== ZNF142 (Zinc finger protein 142) in Homo sapiens [P52746] ==

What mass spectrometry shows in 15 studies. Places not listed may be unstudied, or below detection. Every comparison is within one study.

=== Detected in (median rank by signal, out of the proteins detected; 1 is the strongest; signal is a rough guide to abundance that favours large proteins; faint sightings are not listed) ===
D283 Med cells: rank 2700 of 9600 (1 study)
HUVEC-CS cells: rank 2600 of 5900 (1 study)
HCT116 cells: rank 4300 of 8000 (2 studies, 1500 to 7000)
KBM-7 cells: rank 4400 of 7500 (1 study)
Jurkat cells: rank 5000 of 7700 (1 study)
HEK293T cells: rank 5200 of 7600 (1 study)
HEK293 cells: rank 6800 of 11000 (1 study)
Huh7 cells: rank 6900 of 11000 (1 study)
1321N1 cells: rank 7000 of 11000 (1 study)

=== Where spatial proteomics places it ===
high-density nucleosol, including ribosome: HCC827 cells, MCF7 cells, NCI-H322 cells, U251 cells
nucleus: NCI-H1568 cells, NCI-H2009 cells, NCI-H727 cells

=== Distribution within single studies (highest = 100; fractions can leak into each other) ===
HCC1599 cells 100, MDA-MB-453 cells 77, MDA-MB-468 cells 66, HCC2157 cells 63, down to BT-549 cells 49

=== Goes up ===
human HEK293T cells | MG132 vs DMSO in complete medium | 2.3× (n=4)
human HEK293T cells | MG132 vs DMSO in cysteine-free medium | 1.7× (n=4)
early-stage non-small cell lung cancer tumours | large cell neuroendocrine carcinoma vs adenocarcinoma | 1.6× (n=10)

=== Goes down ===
human HEK293T cells | miR-34a vs negative control siRNA | 1.3× (n=5)
human SW1222 colorectal cancer cells | acidic pH 6.4 vs pH 7.4, both in hypoxia | 2× (n=3)

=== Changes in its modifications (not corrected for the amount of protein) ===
S1011 phosphorylation (P52746): human SU-DHL-4 cells | additional 10% serum (10 min) vs untreated | 34× lower (n=4)
S1319 phosphorylation (P52746): human BT-474 cells | 10% serum (10 min) vs untreated | 2.5× lower (n=4)
S1674 phosphorylation (P52746): human SU-DHL-4 cells | additional 10% serum (10 min) vs untreated | 3.6× higher (n=4)
S990 phosphorylation (P52746): human cardiac myocytes (HCM) in culture | 10% serum (10 min) vs untreated | 27× lower (n=4)
S991 phosphorylation (P52746): human BT-474 cells | 10% serum (10 min) vs untreated | 44× higher (n=4)